USE1 (USE1-like protein), Gallus gallus

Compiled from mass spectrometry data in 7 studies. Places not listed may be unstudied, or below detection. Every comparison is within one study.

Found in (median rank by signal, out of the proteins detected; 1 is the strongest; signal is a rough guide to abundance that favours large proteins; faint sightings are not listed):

- DT40 cells — rank 2700 of 5100 (2 studies)
- chondrogenic micromass culture — rank 2900 of 5900 (1 study)
- liver — rank 3200 of 5300 (1 study)
- midbrain — rank 3600 of 5800 (1 study)
- brain — rank 4100 of 6300 (1 study)

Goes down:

- day 15 vs day 1 of chondrogenic culture — chondrogenic micromass cultures from chicken embryonic limb bud chondroprogenitor cells — 2.8× (n=3)
- day 6 vs day 1 of chondrogenic culture — chondrogenic micromass cultures from chicken embryonic limb bud chondroprogenitor cells — 5.2× (n=3)

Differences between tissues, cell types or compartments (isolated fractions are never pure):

- migrasomes (collagen) vs cell body — Gallus gallus embryo cells — 1.4× lower (n=3)
- migrasomes (trypsin) vs cell body — Gallus gallus embryo cells — 1.7× lower (n=2)